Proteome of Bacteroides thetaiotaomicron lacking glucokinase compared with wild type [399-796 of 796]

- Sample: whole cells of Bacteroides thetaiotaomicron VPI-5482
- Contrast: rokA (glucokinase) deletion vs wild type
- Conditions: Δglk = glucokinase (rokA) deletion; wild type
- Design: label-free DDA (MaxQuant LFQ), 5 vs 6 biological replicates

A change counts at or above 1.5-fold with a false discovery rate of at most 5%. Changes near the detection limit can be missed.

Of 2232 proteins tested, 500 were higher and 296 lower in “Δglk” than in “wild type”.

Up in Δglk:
- BT_1383 Oxidoreductase, aldo/keto reductase  3.3x
- BT_1587 GCN5-related N-acetyltransferase  3.3x
- BT_0727 Clostripain-related protein  3.3x
- BT_2626 SusC homolog  3.3x
- BT_0757 Beta-galactosidase  3.3x
- BT_2756 Anaerobic C4-dicarboxylate transporter dcuB  3.2x
- BT_2072 Aconitate hydratase A (EC 4.2.1.3) (Iron-responsive protein-like) (RNA-binding protein)  3.1x
- BT_0459 Beta-hexosaminidase  3.1x
- BT_3787 IPT/TIG domain-containing protein  3.1x
- BT_1871 Retaining alpha-galactosidase  3.1x
- BT_4243 Glycosyl hydrolase family 109 protein 1  3.1x
- nfo Probable endonuclease 4  3.1x
- BT_2760 Corrinoid adenosyltransferase  3.1x
- BT_4195 Arc domain-containing protein  3.1x
- BT_2081 PCMD domain-containing protein  3x
- BT_4214 Hydrolase of the alpha/beta superfamily  3x
- BT_3734 Oxidoreductase  3x
- BT_4457 LUD_dom domain-containing protein  3x
- BT_2040 Putative outer membrane efflux protein  3x
- BT_0406 DUF3618 domain-containing protein  2.9x
- BT_1684 Acetyltransf_6 domain-containing protein  2.9x
- BT_1535 ABC transporter ATP-binding protein  2.9x
- BT_1530 Putative outer membrane protein OprM  2.9x
- BT_4336 Thioredoxin reductase (EC 1.8.1.9)  2.9x
- BT_3446 Cell division protein FtsQ  2.9x
- BT_1501 Major outer membrane protein OmpA  2.8x
- BT_2923 Two-component system sensor histidine kinase/response regulator, hybrid (One-component system)  2.8x
- BT_0303 Putative patatin-like phospholipase  2.8x
- BT_3773 Alpha-1,2-mannosidase, putative  2.8x
- BT_4395 O-GlcNAcase BT_4395  2.8x
- BT_0677 Thioredoxin (TRX)  2.8x
- BT_2629 Putative alpha-1,2-mannosidase  2.8x
- BT_4404 SusC homolog  2.8x
- BT_2070 Citrate synthase  2.8x
- BT_3790 DUF4361 domain-containing protein  2.8x
- BT_0841 Lipoprotein  2.7x
- BT_1209 Cytochrome D ubiquinol oxidase subunit II  2.7x
- BT_2380 Putative oxidoreductase  2.7x
- BT_4054 Putative transcriptional regulator  2.7x
- BT_0654 Two-component sensor histidine kinase  2.7x
- BT_0483 SusC homolog  2.7x
- BT_2071 Isocitrate dehydrogenase  2.7x
- BT_1575 Putative dehydrogenase  2.6x
- BT_1536 ABC transporter permease  2.6x
- BT_2574 Two-component system sensor histidine kinase  2.6x
- BT_1091 Cation-transporting ATPase pacS  2.6x
- BT_4719 NigD-like protein  2.6x
- BT_1936 HEAT repeat domain-containing protein  2.6x
- BT_2388 ATP-binding protein  2.6x
- BT_1847 Transcriptional regulator, AraC/XylS family  2.5x
- BT_4373 Putative lipoprotein  2.5x
- BT_0673 NADP(H) oxidoreductase  2.5x
- BT_3673 TonB  2.5x
- BT_0258 Putative glucosamine-6-phosphate deaminase-like protein BT_0258  2.5x
- BT_0186 Thiol:disulfide interchange protein dsbD  2.5x
- BT_1812 Putative chaperone DnAJ  2.5x
- BT_3788 SusC homolog  2.5x
- pstB Phosphate import ATP-binding protein PstB  2.5x
- BT_2317 Fimbrillin family protein  2.5x
- BT_3023 Type I phosphodiesterase / nucleotide pyrophosphatase  2.5x
- BT_2540 Two-component system sensor histidine kinase  2.5x
- BT_1183 Two-component system sensor histidine kinase/response regulator, hybrid (One component system)  2.5x
- BT_1367 Hydrolase, metal-dependent  2.5x
- BT_2418 START_2 domain-containing protein  2.5x
- BT_1884 Cold shock protein, putative DNA-binding protein  2.5x
- glaA Alpha-1,3-galactosidase A  2.5x
- BT_1507 DUF4988 domain-containing protein  2.4x
- BT_4754 Cytosine-specific methyltransferase (EC 2.1.1.37)  2.4x
- BT_2082 OMP_b-brl_2 domain-containing protein  2.4x
- pncB Nicotinate phosphoribosyltransferase (NAPRTase) (EC 6.3.4.21)  2.4x
- BT_3368 Glycoside transferase family 4  2.4x
- BT_3018 Putative mechano-sensitive ion channel  2.4x
- BT_1275 L-fuculose kinase  2.4x
- BT_2430 Hexokinase type III  2.4x
- BT_0156 Transcriptional regulator  2.4x
- BT_1311 RNA polymerase sigma factor rpoD (Sigma-A)  2.4x
- BT_3449 Rod shape-determining protein rodA  2.4x
- BT_4040 Putative galactose oxidase  2.4x
- BT_0408 YtxH domain-containing protein  2.3x
- BT_4247 SusC homolog  2.3x
- BT_1533 Putative ABC transporter permease component  2.3x
- BT_1578 Putative metal dependent hydrolase  2.3x
- BT_3774 Alpha-mannosidase  2.3x
- BT_4600 AAA-ATPase_like domain-containing protein  2.3x
- BT_1532 ABC transporter permease  2.3x
- BT_1782 Putative phosphoesterase  2.3x
- BT_2834 Peptidyl-dipeptidase  2.3x
- BT_4324 Plug domain-containing protein  2.3x
- BT_0584 Putative outer membrane protein  2.3x
- BT_0630 Exodeoxyribonuclease  2.3x
- BT_1164 Putative transmembrane protein  2.3x
- BT_4474 KamA family protein  2.3x
- BT_0297 Putative outer membrane lipoprotein silC  2.2x
- BT_0776 DUF362 domain-containing protein  2.2x
- dnaK Chaperone protein DnaK  2.2x
- BT_3249 Putative zinc ABC transporter, zinc-binding protein  2.2x
- BT_2630 Endo/exonuclease/phosphatase domain-containing protein  2.2x
- BT_4394 Beta-hexosaminidase  2.2x
- BT_4593 YbbR-like domain-containing protein  2.2x
- BT_3248 Putative metal ABC transporter, ATP-binding protein  2.2x
- BT_2554 Putative DNA-binding protein  2.2x
- BT_3381 DUF5722 domain-containing protein  2.2x
- BT_3169 Alpha-xylosidase  2.2x
- BT_4696 GNAT family N-acetyltransferase  2.2x
- eno Enolase  2.2x
- BT_4047 Alpha-2-macroglobulin-like protein  2.2x
- BT_1534 DUF2807 domain-containing protein  2.1x
- fbp Fructose-1,6-bisphosphatase class 3  2.1x
- BT_0305 Putative aminoglycoside efflux pump (Acriflavine resistance protein)  2.1x
- tal Probable transaldolase  2.1x
- BT_1456 Thioredoxin (TRX)  2.1x
- BT_3780 Putative glycosidase, PH117-related  2.1x
- BT_2928 Ricin B-type lectin domain-containing protein  2.1x
- era GTPase Era  2.1x
- BT_3868 Beta-N-hexosaminidase, glycosyl hyrolase family 20  2.1x
- BT_4494 N-acetyltransferase domain-containing protein  2.1x
- BT_0764 DUF5097 domain-containing protein  2.1x
- BT_1529 Two-component system response regulator  2.1x
- BT_2510 Malate dehydrogenase  2.1x
- BT_1178 Glycosyl transferase, group 1  2.1x
- BT_3366 Glycoside transferase family 2  2x
- BT_2662 Alpha-galactosidase (EC 3.2.1.22) (Melibiase)  2x
- BT_2773 Forkhead-associated protein-like protein  2x
- BT_3453 Penicillin-binding protein  2x
- BT_0765 Putative protease  2x
- BT_4487 Putative membrane-bound lytic murein transglycosylase  2x
- BT_3401 Toll-Interleukin receptor  2x
- BT_3925 Nucleoside diphosphate kinase  2x
- BT_1811 MerR HTH family regulatory protein  2x
- BT_3994 Putative alpha-1,2-mannosidase  2x
- BT_0458 Beta-mannosidase  2x
- BT_0486 Altronate hydrolase  2x
- BT_1510 Rpn family recombination-promoting nuclease/putative transposase  2x
- BT_0135 HipA_2 domain-containing protein  2x
- BT_0780 Acetyltransferase  2x
- BT_1820 Pyruvate dehydrogenase  2x
- BT_1851 TPR-repeat-containing protein  2x
- BT_0952 Uncharacterized protein  1.9x
- BT_1493 N-acetyltransferase domain-containing protein  1.9x
- BT_2632 Metal-independent alpha-mannosidase  1.9x
- BT_2435 MarR family transcriptional regulator  1.9x
- BT_0685 Putative Na+/H+ exchanger  1.9x
- thiL Thiamine-monophosphate kinase (TMP kinase) (Thiamine-phosphate kinase) (EC 2.7.4.16)  1.9x
- BT_2805 SusC homolog  1.9x
- BT_0321 Cytidine/deoxycytidylate deaminase  1.9x
- rsfS Ribosomal silencing factor RsfS  1.9x
- BT_4092 Putative alpha-1,2-mannosidase  1.9x
- BT_3885 Putative phosphohydrolase, Icc family  1.9x
- BT_2038 Cation efflux system protein  1.9x
- BT_3784 Putative alpha-1,2-mannosidase  1.9x
- BT_3803 Putative zinc protease  1.9x
- BT_0154 Putative periplasmic protease  1.9x
- BT_4745 KAP NTPase domain-containing protein  1.9x
- BT_3536 DUF2059 domain-containing protein  1.9x
- BT_1118 SusD homolog  1.9x
- BT_4208 Phosphohydrolase  1.9x
- BT_4240 APH domain-containing protein  1.9x
- BT_0535 Iron-containing alcohol dehydrogenase  1.9x
- BT_4038 SusD homolog  1.9x
- BT_2246 RyR domain-containing protein  1.8x
- BT_1051 Beta-hexosaminidase  1.8x
- BT_1328 DUF3078 domain-containing protein  1.8x
- BT_1625 Putative exported fucosidase  1.8x
- BT_1292 Thiol:disulfide interchange protein  1.8x
- BT_4335 Outer membrane lipoprotein-sorting protein  1.8x
- BT_2170 Lipoprotein  1.8x
- BT_0066 Major outer membrane protein OmpA  1.8x
- BT_2553 AAA-ATPase_like domain-containing protein  1.8x
- BT_3367 Glycoside transferase family 4  1.8x
- BT_4111 Two-component system sensor histidine kinase/response regulator, hybrid (One-component system)  1.8x
- BT_0770 YhcH/YjgK/YiaL family protein  1.8x
- BT_0871 Diacylglycerol kinase-like, catalytic region  1.8x
- BT_1059 UDP-glucuronate decarboxylase (EC 4.1.1.35)  1.8x
- BT_4005 NigD-like protein  1.8x
- BT_0106 Riboflavin biosynthesis protein RibD-like protein  1.8x
- BT_2239 Carboxyl-terminal protease  1.8x
- BT_2030 Rpn family recombination-promoting nuclease/putative transposase  1.8x
- BT_0284 Putative peptidoglycan binding protein (LPXTG motif)  1.8x
- BT_1769 Putative alpha-1,2-mannosidase  1.8x
- BT_2690 Histidine ammonia-lyase (EC 4.3.1.3)  1.8x
- der GTPase Der  1.8x
- BT_1528 histidine kinase (EC 2.7.13.3)  1.8x
- BT_3688 Putative acetyltransferase  1.8x
- BT_4293 AAA-ATPase_like domain-containing protein  1.8x
- BT_2166 Two-component system sensor histidine kinase  1.8x
- BT_3515 Putatuve glycosylhydrolase  1.8x
- BT_3743 DUF5018 domain-containing protein  1.7x
- mscL Large-conductance mechanosensitive channel  1.7x
- BT_0083 HEPN_RiboL-PSP domain-containing protein  1.7x
- BT_1838 Putative alanyl dipeptidyl peptidase  1.7x
- BT_3009 Beta-glucosidase (Gentiobiase)  1.7x
- BT_3862 Endo-alpha-mannosidase  1.7x
- BT_2577 Peptidase, trypsin-like serine and cysteine  1.7x
- BT_2160 Putative regulatory protein  1.7x
- BT_3781 Metal-independent alpha-mannosidase  1.7x
- BT_4241 beta-galactosidase (EC 3.2.1.23) (Lactase)  1.7x
- BT_0064 DUF5003 domain-containing protein  1.7x
- BT_3689 LPG_synthase_C domain-containing protein  1.7x
- BT_1842 Alpha-L-fucosidase  1.7x
- BT_3739 Na+/dicarboxylate or sulfate symporter  1.7x
- BT_1580 Lactoylglutathione lyase  1.7x
- BT_0445 Endoglucanase E (EGE)  1.7x
- BT_1668 TonB_C domain-containing protein  1.7x
- BT_0285 Putative tolQ-type transport protein  1.7x
- BT_2837 2-oxoglutarate synthase subunit korB  1.7x
- BT_0771 1,4-alpha-glucan branching enzyme (EC 2.4.1.18)  1.7x
- BT_4706 Putative anti-sigma factor  1.7x
- BT_1481 DUF553 domain-containing protein  1.7x
- BT_4699 Putative hydrolase, haloacid dehalogenase-like hydrolase  1.7x
- BT_1194 Outer membrane protein, OmpA family  1.6x
- BT_4337 Beta-hexosaminidase  1.6x
- BT_3462 TPR domain protein  1.6x
- BT_0185 Stress responsive A/B barrel domain-like protein  1.6x
- BT_2832 Rhomboid family protein  1.6x
- BT_0456 Beta-hexosaminidase  1.6x
- BT_0542 tRNA/rRNA methyltransferase, SpoU-like protein  1.6x
- BT_0629 Mn2+ and Fe2+ transport protein  1.6x
- BT_0585 Flavin reductase-like, FMN-binding  1.6x
- BT_1332 Pyridoxal phosphate homeostasis protein (PLP homeostasis protein)  1.6x
- BT_3340 Beta-galactosidase (EC 3.2.1.23) (Lactase)  1.6x
- BT_2389 Putative transport protein  1.6x
- BT_0304 Acriflavine resistance protein A  1.6x
- rbsK Ribokinase (RK) (EC 2.7.1.15)  1.6x
- BT_1881 Purine nucleoside phosphorylase (EC 2.4.2.1) (Inosine-guanosine phosphorylase)  1.6x
- BT_0817 Lipoprotein  1.6x
- BT_3847 Peptidyl-prolyl cis-trans isomerase  1.6x
- BT_0609 Glycoside transferase family 4  1.6x
- BT_2783 Transcriptional regulator  1.6x
- BT_0901 Putative universal stress protein UspA  1.6x
- BT_2271 Haloacid dehalogenase-like hydrolase  1.6x
- BT_2838 Putative lipoprotein releasing system transmembrane permease  1.6x
- BT_3990 Putative alpha-1,2-mannosidase  1.6x
- BT_1558 OMP_b-brl domain-containing protein  1.6x
- BT_4258 5-formyltetrahydrofolate cyclo-ligase (EC 6.3.3.2)  1.6x
- BT_3782 Glycoside hydrolase family 73  1.6x
- BT_0566 Alanyl-tRNA synthetase  1.6x
- BT_0306 Outer membrane protein oprM  1.6x
- BT_0180 Methionine synthase (EC 2.1.1.13) (5-methyltetrahydrofolate--homocysteine methyltransferase)  1.6x
- BT_0242 Putative polysaccharide deacetylase  1.6x
- BT_4585 Putative Na+/H+ anitporter  1.6x
- BT_4039 SusC homolog  1.6x
- BT_1856 DUF4784_N domain-containing protein  1.6x
- BT_0781 DUF169 domain-containing protein  1.6x
- BT_4252 Glycosyl hydrolase family 109 protein 2  1.6x
- BT_0740 Flavoredoxin  1.6x
- BT_0217 Nitroreductase-like protein  1.6x
- BT_3962 Glycoside hydrolase family 92  1.6x
- BT_4703 Chloromuconate cycloisomerase  1.6x
- BT_3872 Pseudouridine synthase (EC 5.4.99.-)  1.6x
- BT_4327 DUF4836 family protein  1.6x
- BT_2369 Putative lipoprotein  1.6x
- BT_0374 AAA-ATPase_like domain-containing protein  1.6x
- BT_0613 Putative membrane protein involved in polysaccharide export  1.6x
- BT_1841 Neutral zinc metallopeptidase  1.6x
- BT_1312 Serine protease  1.6x
- lpxK Tetraacyldisaccharide 4'-kinase  1.6x
- BT_3334 Two-component system sensor histidine kinase/response regulator, hybrid (One-component system)  1.6x
- BT_2782 Long-chain-fatty-acid--CoA ligase  1.6x
- BT_3527 Alpha-1,2-mannosidase  1.6x
- grpE Protein GrpE  1.6x
- murQ N-acetylmuramic acid 6-phosphate etherase  1.6x
- BT_0610 Lipopolysaccharide biosynthesis protein, putative glycosyltransferase  1.6x
- BT_0612 Putative aminotransferase  1.6x
- BT_1878 Putative alpha-1,2-mannosidase  1.6x
- BT_4412 Transglutaminase-like protein  1.6x
- BT_3991 Putative alpha-1,2-mannosidase  1.6x
- BT_1783 Cation/H+ antiporter  1.6x
- BT_0134 DUF3037 domain-containing protein  1.6x
- BT_1537 Putative NADH dehydrogenase  1.6x
- BT_1099 Putative arginase  1.5x
- BT_0257 Xanthan lyase  1.5x
- BT_1210 Cytochrome D ubiquinol oxidase subunit I  1.5x
- BT_1477 Fucose isomerase  1.5x
- BT_0239 Thiol:disulfide interchange protein  1.5x
- menD 2-succinyl-5-enolpyruvyl-6-hydroxy-3-cyclohexene-1-carboxylate synthase  1.5x
- BT_3508 TonB-dependent receptor plug domain-containing protein  1.5x
- BT_3857 Flavodoxin-like protein  1.5x
- BT_4554 Purine nucleoside phosphorylase II  1.5x
- BT_3409 cysteine desulfurase (EC 2.8.1.7)  1.5x
- BT_2502 DUF3300 domain-containing protein  1.5x
- BT_3992 Putative anti-sigma factor  1.5x
- BT_1060 BetR domain-containing protein  1.5x
- BT_2039 Cation efflux system protein, AcrB/AcrD/AcrF family protein  1.5x
- BT_p548202 ASCH domain-containing protein  1.5x
- BT_0082 HNH_5 domain-containing protein  1.5x
- BT_1665 DUF4286 family protein  1.5x
- BT_2836 2-oxoglutarate synthase subunit korA  1.5x
- BT_2777 Dynamin_N domain-containing protein  1.5x
- BT_0267 Two-component system sensor histidine kinase/response regulator, hybrid (One component system)  1.5x

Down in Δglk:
- rny Ribonuclease Y  1.7x
- BT_1799 Putative vitamin B12 receptor  1.7x
- BT_4595 DUF5606 domain-containing protein  1.7x
- BT_1765 Levanase (2,6-beta-D-fructofuranosidase)  1.7x
- serC Phosphoserine aminotransferase  1.7x
- BT_1351 Glucose-1-phosphate cytidylyltransferase  1.7x
- proA Gamma-glutamyl phosphate reductase  1.7x
- BT_1757 Fructokinase  1.7x
- lepA Elongation factor 4  1.7x
- purH Bifunctional purine biosynthesis protein PurH  1.7x
- ilvD Dihydroxy-acid dehydratase  1.7x
- BT_4506 Putative acetyltransferase  1.7x
- BT_2415 Aminotransferase (EC 2.6.1.-)  1.7x
- BT_3193 Putative coenzyme A transferase  1.7x
- trmD tRNA (guanine-N(1)-)-methyltransferase  1.7x
- BT_3874 DUF4488 domain-containing protein  1.7x
- BT_3576 Putative ribokinase  1.7x
- BT_1355 Chain-length determining protein  1.7x
- BT_4538 site-specific DNA-methyltransferase (adenine-specific) (EC 2.1.1.72)  1.7x
- rpmG Large ribosomal subunit protein bL33  1.7x
- proS Proline--tRNA ligase  1.7x
- BT_1341 UDP-glucose 6-dehydrogenase (EC 1.1.1.22)  1.7x
- nnrD NAD(P)H-hydrate epimerase (EC 5.1.99.6)]  1.7x
- BT_3694 Glycoside transferase family 2  1.7x
- BT_0489 Putative gluconate aldolase  1.7x
- BT_1327 Putative alkaline phosphatase  1.7x
- BT_1662 Putative molybdenum transport ATP-binding protein  1.7x
- BT_1349 dTDP-4-dehydrorhamnose epimerase-like protein  1.6x
- BT_0174 NifU homolog involved in Fe-S cluster formation  1.6x
- bipA 50S ribosomal subunit assembly factor BipA (EC 3.6.5.-) (GTP-binding protein BipA)  1.6x
- ddl D-alanine--D-alanine ligase  1.6x
- BT_3761 GNAT family N-acetyltransferase  1.6x
- BT_3552 Peptide chain release factor RF-2  1.6x
- BT_2400 DNA-3-methyladenine glycosylase I  1.6x
- apt Adenine phosphoribosyltransferase  1.6x
- pyrG CTP synthase  1.6x
- BT_0173 GGGtGRT protein  1.6x
- BT_3861 Concanavalin A-like lectin/glucanase  1.6x
- BT_3237 Substrate import-associated zinc metallohydrolase lipoprotein  1.6x
- BT_1313 L-Ala-D/L-Glu epimerase  1.6x
- pth Peptidyl-tRNA hydrolase  1.6x
- nqrA Na(+)-translocating NADH-quinone reductase subunit A  1.6x
- BT_1365 DUF3127 domain-containing protein  1.6x
- BT_1356 Putative capsule polysaccharide export protein  1.6x
- cobB NAD-dependent protein deacylase  1.6x
- BT_1633 Mannose-1-phosphate guanyltransferase  1.6x
- BT_3339 AcrA/AcrE family multidrug resistance protein  1.6x
- BT_1691 Fructose-bisphosphate aldolase  1.6x
- BT_0587 Prolyl oligopeptidase family protein  1.6x
- BT_1152 D-3-phosphoglycerate dehydrogenase  1.6x
- BT_2494 ABC transporter, ATP-binding protein  1.6x
- BT_4125 Radical SAM core domain-containing protein  1.6x
- gpmI 2,3-bisphosphoglycerate-independent phosphoglycerate mutase  1.6x
- BT_0316 Putative hemin receptor  1.6x
- BT_3846 Peptidyl-prolyl cis-trans isomerase  1.6x
- susE Outer membrane protein SusE  1.6x
- BT_1544 NAD(+) diphosphatase (EC 3.6.1.22)  1.6x
- BT_3078 5-nitroimidazole antibiotic resistance protein  1.6x
- argR Arginine repressor  1.6x
- BT_3821 Methylenetetrahydrofolate reductase (EC 1.5.1.20)  1.6x
- hisF Imidazole glycerol phosphate synthase subunit HisF  1.6x
- BT_4312 serine--tRNA ligase (EC 6.1.1.11) (Seryl-tRNA synthetase)  1.6x
- miaB tRNA-2-methylthio-N(6)-dimethylallyladenosine synthase  1.6x
- rpsM Small ribosomal subunit protein uS13  1.6x
- guaA1 GMP synthase [glutamine-hydrolyzing] 1  1.6x
- BT_3648 Putative modulator of DNA gyrase  1.6x
- mreB Cell shape-determining protein MreB  1.6x
- BT_3398 Putative lipoprotein  1.6x
- BT_1972 Phosphoenolpyruvate synthase/pyruvate phosphate dikinase  1.6x
- BT_1358 Putative transcriptional regulator  1.6x
- BT_3235 BACON domain-containing protein  1.6x
- BT_4338 CRP family transcriptional regulator with cAMP-binding domain  1.6x
- BT_3246 Polysaccharide deacetylase  1.6x
- BT_1288 Spermidine/putrescine ABC transporter  1.6x
- BT_3937 TPR domain-containing protein  1.6x
- BT_3756 Transcriptional regulator  1.6x
- BT_0837 ATP-dependent protease  1.6x
- BT_2606 DUF1016 domain-containing protein  1.6x
- secY Protein translocase subunit SecY  1.5x
- BT_3337 Outer membrane protein oprM, multidrug resistance protein  1.5x
- BT_3146 TenA family transcriptional activator-like protein  1.5x
- BT_3224 Cytokinin riboside 5'-monophosphate phosphoribohydrolase (EC 3.2.2.n1)  1.5x
- fcl GDP-L-fucose synthase (EC 1.1.1.271) (GDP-4-keto-6-deoxy-D-mannose-3,5-epimerase-4-reductase)  1.5x
- BT_1340 Putative lipopolysaccharide biosynthesis glycosyltransferase  1.5x
- BT_1345 Glycosyltransferase  1.5x
- BT_3565 Putative TonB-dependent receptor  1.5x
- BT_3460 dGTP triphosphohydrolase  1.5x
- rnfG Ion-translocating oxidoreductase complex subunit G (EC 7.-.-.-) (Rnf electron transport complex subunit G)  1.5x
- BT_3073 tRNA-dihydrouridine synthase (EC 1.3.1.-)  1.5x
- argS Arginine--tRNA ligase  1.5x
- yidC Membrane protein insertase YidC  1.5x
- cutC PF03932 family protein CutC  1.5x
- BT_0657 DNA helicase (EC 3.6.4.12)  1.5x
- BT_2103 Transcriptional regulator  1.5x
- rplR Large ribosomal subunit protein uL18  1.5x
- BT_3771 3-oxoacyl-[acyl-carrier-protein] reductase (EC 1.1.1.100)  1.5x
- alaS Alanine--tRNA ligase  1.5x
- BT_3984 SusD homolog  1.5x
- BT_0464 dTDP-4-dehydrorhamnose 3,5-epimerase (EC 5.1.3.13) (Thymidine diphospho-4-keto-rhamnose 3,5-epimerase)  1.5x
- BT_2945 UDP-N-acetyl-D-mannosamine dehydrogenase  1.5x
- BT_4630 HTH domain-containing protein  1.5x
- BT_4350 Tetrapyrrole methylase family protein/MazG family  1.5x
- BT_0646 OMP_b-brl_2 domain-containing protein  1.5x
- BT_2076 Acetolactate synthase small subunit (AHAS) (ALS) (EC 2.2.1.6) (Acetohydroxy-acid synthase small subunit)  1.5x
- pheS Phenylalanine--tRNA ligase alpha subunit  1.5x
- BT_2253 Putative outer membrane protein TolC  1.5x
- BT_3550 Putative long-chain-fatty-acid--CoA ligase  1.5x
- BT_3236 DUF4987 domain-containing protein  1.5x
- BT_3760 argininosuccinate synthase (EC 6.3.4.5) (Citrulline--aspartate ligase)  1.5x